## Staphylococcus aureus Isochorismatase domain-containing protein (SAOUHSC_02980)

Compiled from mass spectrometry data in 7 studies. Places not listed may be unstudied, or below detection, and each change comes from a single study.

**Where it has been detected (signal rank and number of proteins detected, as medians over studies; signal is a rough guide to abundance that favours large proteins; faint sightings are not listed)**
- cultured cells — #590 of 1500 (6 studies, 230 to 790)

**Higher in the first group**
- A549 cell infection environment vs TSB medium [ciprofloxacin-resistant Staphylococcus aureus (strain NCTC 8325 background)]: 2.9-fold (n=3)
- A549 cell infection environment vs TSB medium [ciprofloxacin-sensitive Staphylococcus aureus (strain NCTC 8325 background)]: 1.7-fold (n=3)
- monensin-resistant mutant 2 vs susceptible parent strain [Staphylococcus aureus USA300 JE2 strains grown in Mueller-Hinton broth]: 1.5-fold (n=2)
- monensin-resistant mutant 4 vs susceptible parent strain [Staphylococcus aureus USA300 JE2 strains grown in Mueller-Hinton broth]: 1.6-fold (n=2)

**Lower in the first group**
- ciprofloxacin-resistant vs ciprofloxacin-sensitive strain, both in TSB medium [ciprofloxacin-resistant Staphylococcus aureus (strain NCTC 8325 background) vs ciprofloxacin-sensitive Staphylococcus aureus (strain NCTC 8325 background)]: 3-fold (n=3)